AIRC – Multifunctional protein ADE2 in Gallus gallus

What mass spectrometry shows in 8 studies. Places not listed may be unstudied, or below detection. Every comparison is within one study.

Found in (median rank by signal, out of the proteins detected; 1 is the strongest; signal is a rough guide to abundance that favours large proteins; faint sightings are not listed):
  DT40 cells; #170 of 5100 (2 studies, 140 to 200)
  liver; #150 of 3300 (2 studies, 91 to 200)
  bursa of Fabricius (Gallus gallus with Reticuloendotheliosis virus); #220 of 5600 (1 study)
  midbrain; #240 of 5800 (1 study)
  DF-1 cells; #290 of 2800 (1 study)
  DF-1 cells (Gallus gallus with Infectious bursal disease virus); #480 of 2900 (1 study)
  brain; #1200 of 6300 (1 study)

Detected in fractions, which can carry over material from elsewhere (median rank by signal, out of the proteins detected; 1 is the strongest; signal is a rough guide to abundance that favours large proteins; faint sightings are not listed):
  DT40 cells, chromatin; #850 of 4200 (1 study)